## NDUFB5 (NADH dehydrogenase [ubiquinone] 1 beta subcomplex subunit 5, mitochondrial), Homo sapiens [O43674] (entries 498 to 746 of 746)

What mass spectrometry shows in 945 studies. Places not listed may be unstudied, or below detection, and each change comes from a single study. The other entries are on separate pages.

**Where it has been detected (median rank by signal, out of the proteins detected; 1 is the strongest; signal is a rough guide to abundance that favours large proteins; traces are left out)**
  glioblastoma cells — rank 3600 of 7200 (3 studies, 1800 to 3900)
  organotypic epidermis — rank 3500 of 6700 (1 study)
  patient-derived glioblastoma cells — rank 2700 of 4100 (1 study)
  RC-K8 cells — rank 3800 of 7800 (1 study)
  EGI-1 cells — rank 3300 of 5800 (1 study)
  hTERT RPE-1 cells — rank 3700 of 7100 (3 studies, 690 to 4300)
  1321N1 cells — rank 4500 of 11000 (1 study)
  THP-1 macrophages (Homo sapiens with Vaccinia virus) — rank 3700 of 7200 (1 study)
  renal proximal tubular epithelial cells — rank 3800 of 7500 (1 study)
  U937 cells — rank 3300 of 5800 (5 studies, 2600 to 3800)
  HBEC3-KT cells — rank 3000 of 4600 (1 study)
  Mono-Mac-6 cells — rank 3400 of 6000 (1 study)
  dermal lymphatic endothelial cells — rank 3000 of 4600 (1 study)
  HCC1937 cells — rank 2800 of 4100 (1 study)
  embryoid bodies — rank 3800 of 7200 (1 study)
  iPSC-derived neural cells — rank 4100 of 8300 (1 study)
  Kasumi-1 cells — rank 3200 of 5200 (2 studies, 2800 to 3700)
  urothelial cells — rank 3900 of 7500 (1 study)
  dermal microvascular endothelial cells — rank 3700 of 6700 (2 studies, 3200 to 4200)
  KBM-7 cells — rank 3900 of 7500 (1 study)
  renal proximal tubular epithelial cells (Homo sapiens with BK polyomavirus) — rank 3900 of 7500 (1 study)
  SUM159PT cells — rank 3400 of 5500 (3 studies, 1300 to 3400)
  ARPE-19 cells — rank 4100 of 8300 (1 study)
  KG-1a cells — rank 3500 of 6000 (1 study)
  OECM-1 cells — rank 3700 of 6700 (1 study)
  Ewing sarcoma cells — rank 3900 of 7300 (1 study)
  RCC4 cells — rank 3600 of 6300 (1 study)
  LM2 cells — rank 3900 of 7400 (1 study)
  KGN cells — rank 3100 of 4600 (2 studies, 2700 to 3400)
  LP-1 cells — rank 4100 of 8100 (1 study)
  HLE-B3 cells — rank 3100 of 4600 (1 study)
  fibroblasts (Homo sapiens with Murine respirovirus) — rank 4000 of 7300 (1 study)
  HaCaT cells (Homo sapiens with Human alphaherpesvirus 1) — rank 3500 of 5800 (1 study)
  BT40 cells — rank 3200 of 4600 (1 study)
  Huh7 cells (Homo sapiens with MERS coronavirus) — rank 3900 of 6900 (1 study)
  COR-L24 cells — rank 4400 of 8500 (1 study)
  embryonic stem cells — rank 4100 of 7200 (5 studies, 1700 to 4800)
  Hep3B2.1-7 cells — rank 3900 of 6600 (1 study)
  HPNE cells — rank 3400 of 4900 (1 study)
  LX-2 cells — rank 4100 of 7300 (2 studies, 3100 to 5100)
  urothelial cells (Homo sapiens with BK polyomavirus) — rank 4200 of 7500 (1 study)
  HMy2.C1R cells — rank 4300 of 7700 (1 study)
  HFFF-TERT fibroblasts (Homo sapiens with Human betaherpesvirus 5) — rank 4100 of 7000 (2 studies, 3100 to 5100)
  pleura — rank 3700 of 5500 (1 study)
  ML-2 cells — rank 3800 of 5800 (1 study)
  NALM-6 cells — rank 4500 of 8100 (1 study)
  1BR3-hTERT cells — rank 4400 of 7400 (1 study)
  tumor — rank 4100 of 6200 (1 study)
  BJ-5ta cells — rank 4200 of 6400 (1 study)
  bone marrow plasma cells — rank 4100 of 5900 (1 study)
  jejunal enteroids — rank 4400 of 6700 (1 study)
  cancer cell lines — rank 4600 of 6900 (2 studies, 4100 to 5000)
  SNU-423 cells — rank 4600 of 6600 (1 study)
  mesangial cells — rank 4700 of 6800 (1 study)
  KCNR cells — rank 5300 of 8700 (1 study)
  cultured breast cell line — rank 4800 of 6900 (1 study)
  CD34+ hematopoietic stem/progenitor cells — rank 4800 of 7000 (1 study)
  MD55A3 cells — rank 5200 of 7700 (1 study)
  JJN-3 cells — rank 5700 of 8400 (1 study)
  MAST109 cells — rank 5900 of 8700 (1 study)
  Mast97 cells — rank 6000 of 8700 (1 study)

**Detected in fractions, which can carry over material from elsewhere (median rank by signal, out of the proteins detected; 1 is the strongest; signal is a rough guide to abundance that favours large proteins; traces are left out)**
  Jurkat cells, SMA-resistant membranes — rank 92 of 1500 (1 study)
  HCT116 cells, mitochondria — rank 210 of 2700 (1 study)
  HEK293 cells, exported nanoparticle-condensate complexes — rank 260 of 2500 (1 study)
  HAP1 cells, mitochondria — rank 280 of 2700 (1 study)
  K562 cells, mitochondria — rank 340 of 3100 (1 study)
  U2OS cells, mitochondria-enriched membranes — rank 380 of 3900 (1 study)
  K562 cells, mitochondria insoluble fraction — rank 320 of 2700 (1 study)
  K562 cells, SMA-resistant membranes — rank 180 of 710 (1 study)
  skeletal muscle, mitochondria-enriched fraction — rank 220 of 1100 (1 study)
  induced pluripotent stem cells, mitochondria-enriched membranes — rank 390 of 3300 (1 study)
  retina, RIPA buffer extract — rank 500 of 4600 (1 study)
  brain white matter, myelin — rank 500 of 4600 (1 study)
  neuroblastoma xenograft, plasma membrane — rank 510 of 4300 (1 study)
  HEK293T cells, mitochondria — rank 410 of 2800 (3 studies, 330 to 630)
  fibroblasts, mitochondria-enriched membranes — rank 460 of 3100 (1 study)
  myeloma plasma cells, cell surface — rank 380 of 2000 (1 study)
  P493-6 cells, membranes — rank 460 of 2700 (1 study)
  SH-SY5Y cells, cell surface — rank 430 of 2300 (1 study)
  U2OS cells, mitochondrial membranes — rank 610 of 3600 (1 study)
  brain, extracellular matrix — rank 360 of 1200 (1 study)
  kidney tubulointerstitium, cellular fraction — rank 460 of 2000 (1 study)
  KE-37 cells, centrosomes — rank 590 of 3000 (1 study)
  HEK293 cells, mitochondria — rank 900 of 6900 (3 studies, 820 to 1100)
  NCI-H358 tumoroids, extracellular matrix extract — rank 610 of 2500 (1 study)
  cerebral cortex, synaptoneurosomes — rank 900 of 5400 (1 study)
  IMR-90 cells, insoluble fraction — rank 1100 of 7300 (1 study)
  SK-N-BE(2)-C cells, plasma membrane — rank 930 of 4900 (1 study)
  umbilical vein endothelial cells, mitochondria — rank 720 of 2900 (1 study)
  SK-N-AS cells, plasma membrane — rank 900 of 4400 (1 study)
  KG-1a cells, SMA-resistant membranes — rank 730 of 2700 (1 study)
  IMR-90 cells, soluble fraction — rank 1200 of 7100 (1 study)
  SHEP21N cells, membranes — rank 820 of 3200 (1 study)
  SK-BR-3 cells, membranes — rank 740 of 2500 (1 study)
  HEK293F cells, microsomes — rank 880 of 3500 (1 study)
  NCCIT cells, membranes — rank 880 of 3400 (1 study)
  spinal cord, synaptoneurosomes — rank 1200 of 5500 (1 study)
  MDA-MB-231 cells, membranes — rank 1000 of 4300 (1 study)
  SH-SY5Y cells, plasma membrane — rank 1100 of 4600 (1 study)
  K562 cells, lysosomes — rank 990 of 3700 (1 study)
  IMR-5 cells, plasma membrane — rank 1100 of 4500 (1 study)
  AMO-1 cells, cell surface — rank 970 of 3400 (1 study)
  PC-3 cells, membranes — rank 1200 of 4600 (1 study)
  angular gyrus, Sarkosyl-soluble fraction — rank 1100 of 4000 (1 study)
  retinal pigment epithelium, mitochondria-enriched fraction — rank 1200 of 4100 (1 study)
  iPSC-derived cardiac fibroblast matrix, decellularized extracellular matrix — rank 1400 of 5700 (1 study)
  glioblastoma cells, mitochondria-associated membranes — rank 1700 of 7500 (1 study)
  MDA-MB-231 cells, nucleus — rank 1300 of 4600 (1 study)
  cerebral cortex, microvessels — rank 1700 of 6100 (1 study)

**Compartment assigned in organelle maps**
  mitochondrion — U2OS cells, NCI-H1568 cells, NCI-H1975 cells, NCI-H2009 cells, NCI-H727 cells, Flp-In 293 cells, MRC-5 cells, fibroblasts, HEK293 cells, THP-1 cells, iNeurons, iPSC-CMs, CFBE41o- cells, A549 cells

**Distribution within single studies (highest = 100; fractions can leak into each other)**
  SK-BR-3 cells 100, LCC2 cells 62, MCF7 cells 58, HCC1569 cells 55, down to HCC1954 cells 49
  T47D cells 100, HCC1419 cells 68, SUM149PT cells 65, MCF7 cells 63, down to HCC38 cells 46
  hepatocytes 100, Kupffer cells 50, liver sinusoidal endothelial cells 17, hepatic stellate cells 17
  EBV B lymphoblastoid cells cell surface 100, SUP-B15 cells cell surface 86, RS4;11 cells cell surface 83, TOM-1 cells cell surface 76, down to BEL-1 cells cell surface 31
  HL-60 cells 100, MOLM-13 cells 73, OCI-AML2 cells 71, MV4-11 cells 68, down to ML-2 cells 28
  SU.86.86 cells 100, KYSE-270 cells 63, TT cells 43, COR-L24 cells 31
  HUVEC 100, iPSC-derived endothelial cells 61, induced pluripotent stem cells 34
  adipocytes 100, stromal vascular fraction 26, white adipose tissue 25
  HepG2 cells 100, HuH-1 cells 67, Huh7 cells 57, Hep3B cells 57, down to HLE cells 28
  K562 cells 100, SK-MEL-2 cells 67, NCI-H2030 cells 64, Jurkat cells 58, down to A431 cells 41
  SW1990 cells 100, AsPC-1 cells 38, PANC-1 cells 37, HPAC cells 18, down to Panc 10.05 cells 7
  OVSAHO cells 100, NIH:OVCAR-3 cells 88, A2780 cells 83, JHOC-5 cells 80, down to SK-OV-3 cells 45
  NOMO-1 cells 100, K562 cells 47, MOLM-16 cells 38
  MCF10A cells 100, BT-549 cells 13, MDA-MB-231 cells 9
  fractions of MDA-MB-231 cells: motile vesicles 100, blebbisomes 94, large extracellular vesicles 23

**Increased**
  6 Gy irradiation (48 h) vs untreated, in PBRM1 knockout cells [human 1BR3-hTERT immortalized fibroblasts]: 1.3-fold (n=2)
  22Rv1 prostate cancer cells vs benign RWPE-1 cells, both in MEM [human 22Rv1 prostate cancer cells vs human RWPE-1 benign prostate epithelial cells]: 1.6-fold (n=3)
  osteogenic induction for 14 days vs growth medium (day 0), mock control cells [human ASC/TERT1 adipose-derived mesenchymal stem cells carrying an empty vector]: 2-fold (n=3)
  osteogenic induction for 14 days vs growth medium (day 0), control shRNA cells [human ASC/TERT1 adipose-derived mesenchymal stem cells carrying a control shRNA vector]: 2.2-fold (n=3)
  adipogenic differentiation (14 days) vs undifferentiated [human bone marrow-derived mesenchymal stromal cells expanded in culture]: 3-fold (n=5)
  cortical organoids (IDMA medium) vs undifferentiated iPSCs [10-week cortical organoids differentiated from human induced pluripotent stem cells vs human induced pluripotent stem cells (UCLiOO017-A-1 line)]: 2.2-fold (n=3)
  cortical organoids (BrainPhys medium) vs undifferentiated iPSCs [10-week cortical organoids differentiated from human induced pluripotent stem cells vs human induced pluripotent stem cells (UCLiOO017-A-1 line)]: 3.4-fold (n=3)
  conversion into adipocyte-like cells vs non-converted fibroblasts [normal human dermal fibroblasts cultured in vitro]: 2.1-fold (n=6)
  rosiglitazone vs solvent control [adipocytes differentiated in culture from stromal vascular fraction cells of human subcutaneous adipose tissue]: 2.3-fold (n=7)
  FLAG-UPF3A overexpression vs wild type [human HEK293 cells]: quantified only in UPF3A overexpression (n=4)
  alternative oxidase expression vs none, in COX4I1/COX4I2 knockout cells [human HEK293 cells]: 2.5-fold (n=3, technical repeats)
  alternative oxidase expression vs none, in COX6B1 knockout cells [human HEK293 cells]: 2.3-fold (n=3, technical repeats)
  AOX expression in COX6B1 knockout vs COX6B1 knockout [human HEK293 cells]: 2.2-fold (n=3)
  high-dose deoxynivalenol vs DMSO vehicle [differentiated human HepaRG hepatocyte-like cells]: 1.6-fold (n=4)
  day 12 of HC3X differentiation vs day 0 undifferentiated [human induced pluripotent stem cells undergoing hepatogenic differentiation]: 2-fold (n=4)
  day 20 of HC3X differentiation vs day 0 undifferentiated [human induced pluripotent stem cells undergoing hepatogenic differentiation]: 2.2-fold (n=4)
  day 8 vs day 0 of neuronal differentiation [H9 human embryonic stem cells differentiating into induced neurons by NGN2 induction]: 1.4-fold (n=2)
  day 10 vs day 0 of neuronal differentiation [H9 human embryonic stem cells differentiating into induced neurons by NGN2 induction]: 1.6-fold (n=2)
  day 12 vs day 0 of neuronal differentiation [H9 human embryonic stem cells differentiating into induced neurons by NGN2 induction]: 1.7-fold (n=2)
  day 7 of neuronal induction vs undifferentiated iPSCs [human iPSC-derived cells carrying doxycycline-inducible NGN2, cultured feeder-free]: 2.2-fold (n=3)
  day 14 of neuronal induction vs undifferentiated iPSCs [human iPSC-derived cells carrying doxycycline-inducible NGN2, cultured feeder-free]: 2.8-fold (n=3)
  day 60 vs day 5 of maturation, wild type [human iPSC-derived cardiomyocytes]: 3.7-fold (n=3)
  day 7 of neuronal differentiation vs undifferentiated iPSCs [human KOLF2.1J iPSCs differentiated into neurons in culture]: 2.3-fold (n=5)
  day 10 of neuronal differentiation vs undifferentiated iPSCs [human KOLF2.1J iPSCs differentiated into neurons in culture]: 2.4-fold (n=5)
  day 14 of neuronal differentiation vs undifferentiated iPSCs [human KOLF2.1J iPSCs differentiated into neurons in culture]: 2.7-fold (n=5)
  day 21 of neuronal differentiation vs undifferentiated iPSCs [human KOLF2.1J iPSCs differentiated into neurons in culture]: 2.5-fold (n=5)
  day 28 of neuronal differentiation vs undifferentiated iPSCs [human KOLF2.1J iPSCs differentiated into neurons in culture]: 2.5-fold (n=5)
  day 11 of differentiation vs day 0 iPSCs [human Ff-I01 iPSCs differentiated into hepatocyte-like cells in 2D culture]: 1.3-fold (n=3)
  day 13 of differentiation vs day 0 iPSCs [human Ff-I01 iPSCs differentiated into hepatocyte-like cells in 2D culture]: 2-fold (n=3)
  day 17 of differentiation vs day 0 iPSCs [human Ff-I01 iPSCs differentiated into hepatocyte-like cells in 2D culture]: 3-fold (n=2)
  day 21 of differentiation vs day 0 iPSCs [human Ff-I01 iPSCs differentiated into hepatocyte-like cells in 2D culture]: 2.2-fold (n=3)
  imatinib-resistant ImR vs parental K562, both drug-free [human K562 chronic myeloid leukemia cells and their imatinib-resistant derivative ImR]: 1.4-fold (n=4)
  differentiation day 1 (24 h) vs proliferating myoblasts (day -1) [immortalized human KM155C25 skeletal muscle satellite cells]: 1.4-fold (n=3)
  differentiation day 2 (48 h) vs proliferating myoblasts (day -1) [immortalized human KM155C25 skeletal muscle satellite cells]: 1.5-fold (n=3)
  differentiation day 3 (72 h) vs proliferating myoblasts (day -1) [immortalized human KM155C25 skeletal muscle satellite cells]: 1.7-fold (n=3)
  differentiation day 4 (96 h) vs proliferating myoblasts (day -1) [immortalized human KM155C25 skeletal muscle satellite cells]: 1.8-fold (n=3)
  LNCaP prostate cancer cells vs benign RWPE-1 cells, both in MEM [human LNCaP prostate cancer cells vs human RWPE-1 benign prostate epithelial cells]: 1.6-fold (n=3)
  A-83-01 vs no inhibitor, both with TGFb [human LX2 hepatic stellate cells]: 2.4-fold (n=3)
  palbociclib (7 days) vs DMSO, in serum-containing medium [human MDA-MB-231 breast cancer cells]: 1.4-fold (n=2)
  palbociclib (7 days) vs DMSO, serum-free medium for the last 24 h [human MDA-MB-231 breast cancer cells]: 1.4-fold (n=3)
  IGF1 supplementation vs none, day 8 of differentiation [primary human myotubes differentiated in culture from skeletal muscle myoblasts in serum-free medium]: 1.7-fold (n=4)
  IGF1 supplementation vs none, day 10 of differentiation [primary human myotubes differentiated in culture from skeletal muscle myoblasts in serum-free medium]: 1.9-fold (n=4)
  acinar cell carcinoma vs normal [formalin-fixed paraffin-embedded pancreas tissue from people]: 2.9-fold (n=9)
  pancreatoblastoma vs normal [formalin-fixed paraffin-embedded pancreas tissue from people]: 3.5-fold (n=9)
  pancreatic ductal adenocarcinoma vs normal [formalin-fixed paraffin-embedded pancreas tissue from people]: 3.4-fold (n=9)
  day 59 duct-like organoids vs day 13 pancreatic progenitors [pancreatic cells differentiated in vitro from human embryonic stem cell line HUES8]: 1.6-fold (n=3)
  castration-resistant LNCaP-AI vs hormone-naive LNCaP tumours [orthotopic tumours from human LNCaP prostate cancer cells grown in the prostate of male nude mice]: 3.3-fold (n=3)
  retinoic acid in 10% FBS for 6 days vs undifferentiated [human SH-SY5Y neuroblastoma cells]: 2.5-fold (n=3)
  retinoic acid then retinoic acid plus TPA in 10% FBS for 6 days vs undifferentiated [human SH-SY5Y neuroblastoma cells]: 1.8-fold (n=3)
  retinoic acid in 3% FBS for 6 days vs undifferentiated [human SH-SY5Y neuroblastoma cells]: 1.8-fold (n=3)
  retinoic acid then retinoic acid plus TPA in 3% FBS for 6 days vs undifferentiated [human SH-SY5Y neuroblastoma cells]: 1.6-fold (n=3)
  long-term endurance training vs untrained, in men [vastus lateralis skeletal muscle of adult men]: 1.4-fold (n=9)
  long-term endurance training vs untrained, in women [vastus lateralis skeletal muscle of adult women]: 1.3-fold (n=8)
  FB23-2 (8 µM, 24 h) vs DMSO [patient-derived SU-DIPGXIII diffuse midline glioma cells]: 1.5-fold (n=3)
  oxaliplatin vs untreated, both with OGT knockdown [human SW620 colorectal cancer cells]: 2.5-fold (n=3)
  Semliki Forest virus infection vs mock [human THP-1 cells]: 2.5-fold (n=4)
  ERAP1 inhibitor compound 3 (10 µM, 6 days) vs DMSO control [human THP-1 leukemia cells]: 2-fold (n=3)
  PMA-differentiated M0 macrophages vs undifferentiated THP-1 monocytes [PMA-differentiated human THP-1 macrophages vs human THP-1 cells]: 1.9-fold (n=3)
  IFN-γ (24 h) vs untreated control at 24 h [human U-2 OS osteosarcoma cells]: 4.1-fold (n=3)

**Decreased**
  adrenocortical tumour vs normal adrenal tissue [adrenal gland tissue from children]: 1.7-fold (n=32)
  EBV infection (2 days) vs uninfected [primary B cells isolated from human peripheral blood and cultured]: 1.6-fold (n=3)
  EBV infection (4 days) vs uninfected [primary B cells isolated from human peripheral blood and cultured]: 1.3-fold (n=3)
  EBV infection (7 days) vs uninfected [primary B cells isolated from human peripheral blood and cultured]: 1.5-fold (n=3)
  EBV infection (14 days) vs uninfected [primary B cells isolated from human peripheral blood and cultured]: 1.4-fold (n=3)
  24 h after induction vs uninduced, both DMSO vehicle [chromatin fraction of human BLaER1 cells]: 2.6-fold (n=3)
  7 days storage vs immediate processing, citrate tube [large extracellular vesicles isolated from blood plasma of healthy adults]: quantified only in Citrate 0 d (n=3)
  BT-549 triple-negative breast cancer cells vs non-tumorigenic MCF-10A cells [human BT-549 breast cancer cells vs human MCF-10A breast epithelial cells]: 7.5-fold (n=9)
  RS-35d (20 µM, 24 h) vs DMSO vehicle [human BxPC-3 pancreatic ductal adenocarcinoma cells]: 2.4-fold (n=3)
  SARS-CoV-2 infection (24 h) vs mock [human Calu-3 cells]: 1.4-fold (n=3)
  IMT1 (96 h) vs untreated [cultured human cancer cells]: 3.1-fold (n=5)
  day 120 vs day 0 of differentiation [human cerebral organoids derived from stem cells]: 1.4-fold (n=4)
  primary colorectal cancer tumour vs normal colon tissue [formalin-fixed paraffin-embedded tissue from colorectal cancer patients]: 1.5-fold (n=16)
  colorectal cancer tumor vs adjacent normal tissue [colon tissue from colorectal cancer patients]: 1.6-fold (n=45)
  Barth syndrome vs non-failing donors [left ventricular heart tissue of humans]: 2.8-fold (n=13)
  MRPS27 knockout vs wild type [human HEK293 cells]: quantified only in wild-type (n=4)
  ATP5MG-tFT expression vs no fusion protein [human HEK293 Flp-In T-REx cells]: 1.6-fold (n=4)
  ATP5MG-tFT vs ILE-Deg-tFT expression [human HEK293 Flp-In T-REx cells]: 1.5-fold (n=4)
  Orf9b expression vs mock, in TOM70 knockdown cells [human HEK293 cells grown on glucose medium]: quantified only in TOM70 KD mock (n=4)
  COX6B1 knockout vs wild type [human HEK293 cells]: 2.5-fold (n=3)
  ATP5F1B knockout vs wild type [human HEK293 cells]: 2.4-fold (n=3)
  SDHA knockout vs control [human HEK293 cells]: 2-fold (n=3)
  HNF4A DNA-binding domain deletion vs wild type, at day 9 [hepatic progenitor cells (day 9 of differentiation) derived from human embryonic stem cells]: 2.1-fold (n=4)
  HNF4A DNA-binding domain deletion vs wild type, at day 16 [immature hepatocytes (day 16 of differentiation) derived from human embryonic stem cells]: 3-fold (n=4)
  PRMT6 knockout vs none, both in JMJD5 knockout cells [human HepG2 cells]: 1.7-fold (n=3)
  day 7 vs day 0 of differentiation [human imBMEP-A immortalized bone marrow erythroid progenitor cells]: 1.8-fold (n=8)
  H1N1 (MOI 5, 5 days) vs mock infection [human iPSC-derived (KOLF2.1J) neurons differentiated for 21 days]: 1.7-fold (n=3)
  MYLIP knockdown vs non-targeting control [lysosomes isolated by Lyso-IP from human K562 CRISPRi cells (total lysosomal extract)]: 1.4-fold (n=3)
  hepatocellular carcinoma tumor vs adjacent non-tumor tissue [liver tissue from patients with hepatocellular carcinoma]: 2.1-fold (n=124)
  apalutamide-resistant vs parental [human LNCaP prostate cancer cells grown as 3D organoids in matrix]: 1.8-fold (n=4)
  CL1-5 cell line vs CL1-0 cell line [membrane proteins from human lung adenocarcinoma cell lines]: 1.8-fold (n=3)
  TR-57 (150 nM, 48 h) vs DMSO vehicle [human MDA-MB-231 triple-negative breast cancer cells]: 2.2-fold (n=11)
  MDA-MB-231 triple-negative breast cancer cells vs non-tumorigenic MCF-10A cells [human MDA-MB-231 breast cancer cells vs human MCF-10A breast epithelial cells]: 11-fold (n=9)
  STAU1 knockdown vs control [human RD embryonal rhabdomyosarcoma cells]: 1.5-fold (n=3)
  48 h after enzymatic dissociation vs undissociated monolayer [human induced pluripotent stem cell-derived retinal pigment epithelium monolayers]: 1.4-fold (n=3)
  differentiated vs undifferentiated, wild type [human SH-SY5Y neuroblastoma cells]: 1.7-fold (n=3)
  10-fold excess cysteine vs complete medium (24 h) [human SKBR3 cells]: 1.7-fold (n=3)

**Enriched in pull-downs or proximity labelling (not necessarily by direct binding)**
  COX4-Flag pull-down vs COA7 knockout control [anti-FLAG pull-downs from human cultured cells]: 12-fold (n=3)
  TMEM126A-Flag pull-down vs wild-type control, digitonin [anti-FLAG pull-downs from human cultured cells]: 65-fold (n=3)
  NDUFA9 pull-down vs mitochondrial-targeted control, empty vector, DMSO [streptavidin pull-downs of mitochondrial fractions from human cultured cells expressing TurboID (BF) fusions]: 6.2-fold (n=3)
  ATP5A pull-down vs mitochondrial-targeted control, empty vector, DMSO [streptavidin pull-downs of mitochondrial fractions from human cultured cells expressing TurboID (BF) fusions]: 2.3-fold (n=3)
  FLAG-SFXN4 pull-down vs control pull-down [anti-FLAG pull-downs from human HEK293 cells]: 7.6-fold (n=3)
  COX4-FLAG pull-down vs untagged control [anti-FLAG pull-downs from human HEK293 cells]: quantified only in COX4-FLAG WT (n=3)
  NDUFAB1-FLAG pull-down vs wild-type control pull-down [anti-FLAG pull-downs from human HEK293T cells]: 5.7-fold (n=3)
  mEGFP-SEC22B pull-down vs mEGFP alone pull-down [GFP-Trap pull-downs from lentivirally transduced human HUVECs]: quantified only in SEC22B-GFP (n=3)
  StcE E447D pull-down vs unenriched lysate [StcE E447D mucin pull-downs from human OVCAR-3 ovarian cancer cell lysate vs human OVCAR-3 ovarian cancer cell lysate]: 250-fold (n=3)
  StcE E447D pull-down vs unenriched lysate [StcE E447D mucin pull-downs from human SK-BR-3 breast cancer cell lysate vs human SK-BR-3 breast cancer cell lysate]: 90-fold (n=3)

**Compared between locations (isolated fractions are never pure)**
  primary adipocytes vs stromal vascular fraction [Homo sapiens]: 3.7-fold higher (n=7)
  density fraction 7 (mitochondria-enriched EVs) vs fraction 4 (endo-lysosomal-enriched EVs) [extracellular vesicles isolated by density gradient from postmortem brain tissue of individuals with Alzheimer's disease]: 11-fold higher (n=8)
  membrane/organelle fraction vs cytosol, resting cells [Homo sapiens CD4+ T cells]: 7.2-fold higher (n=3)
  isolated cerebral vessels vs bulk cortical tissue [cortical brain tissue of healthy adult humans]: 4.3-fold higher (n=4)
  nuclear fraction vs cytoplasmic fraction [Homo sapiens HEK293F cells]: 3.5-fold higher (n=4)
  hepatic stellate cells vs hepatocytes [Homo sapiens]: 5.7-fold lower (n=3)
  HepG2 cells vs PH5CH hepatocytes [Homo sapiens]: 2.7-fold higher (n=3)
  HUVECs vs iPSCs [Homo sapiens]: 2.9-fold higher (n=3)
  hiPS cells vs HEK293 cells, both carrying inducible KRAB-dCas9 [Homo sapiens]: 3-fold higher (n=3)
  liver sinusoidal endothelial cells vs hepatocytes [Homo sapiens]: 5.4-fold lower (n=3)
  nucleus vs whole cell input [human neural stem cells]: 1.7-fold lower (n=4)
  hSYN1::dTomato+ neurons vs SOX2::EGFP+ progenitors at day 40 [Homo sapiens]: 1.4-fold higher (n=3)
  hSYN1::dTomato+ neurons vs SOX2::EGFP+ progenitors at day 60 [Homo sapiens]: 1.6-fold higher (n=3)
  hSYN1::dTomato+ neurons vs SOX2::EGFP+ progenitors at day 90 [Homo sapiens]: 1.6-fold higher (n=3)
  PC3 vs 22RV1 cells, both vehicle controls in full medium [Homo sapiens]: 1.7-fold lower (n=2)
  type 2 vs type 1 fibres, before training [Homo sapiens]: 1.8-fold lower (n=4)
  white matter vs cortex in control brain [laser-microdissected formalin-fixed post-mortem human brain tissue]: 2.7-fold lower (n=3)